Xenopus laevis kpna2.L Importin subunit alpha [Q7ZYI0]

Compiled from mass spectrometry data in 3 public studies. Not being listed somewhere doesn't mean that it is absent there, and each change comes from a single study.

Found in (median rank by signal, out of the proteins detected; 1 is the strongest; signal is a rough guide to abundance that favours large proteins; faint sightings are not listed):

* oocytes | no. 1400 of 5100 (1 study)

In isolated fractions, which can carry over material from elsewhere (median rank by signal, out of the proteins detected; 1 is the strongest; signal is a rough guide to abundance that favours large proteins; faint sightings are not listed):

* egg extract, chromatin | no. 210 of 1200 (1 study)

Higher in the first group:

* Xenopus laevis A6-MCI kidney epithelial cells (inducible Multicilin) | dexamethasone (16 h) vs not induced | 2.3x (n=3)
* Xenopus laevis A6-MCI kidney epithelial cells (inducible Multicilin) | dexamethasone (24 h) vs not induced | 3x (n=3)

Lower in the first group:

* Xenopus laevis A6-MCI kidney epithelial cells (inducible Multicilin) | dexamethasone (72 h) vs not induced | 1.7x (n=3)